# rnb (Exoribonuclease 2) in Yersinia pestis [Q8ZED8]

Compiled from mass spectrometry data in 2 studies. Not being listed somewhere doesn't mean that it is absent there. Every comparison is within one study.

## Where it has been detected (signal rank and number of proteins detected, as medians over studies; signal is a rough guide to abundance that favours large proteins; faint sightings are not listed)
- cultured cells: #510 of 1600 (1 study)
- flea proventriculus (Yersinia pestis with Xenopsylla cheopis): #850 of 1300 (1 study)

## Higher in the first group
- Yersinia pestis KIM10+ grown in LB broth at 37 °C to mid-exponential phase | hdfR deletion vs wild type, grown at 37 °C | 1.6x (n=5)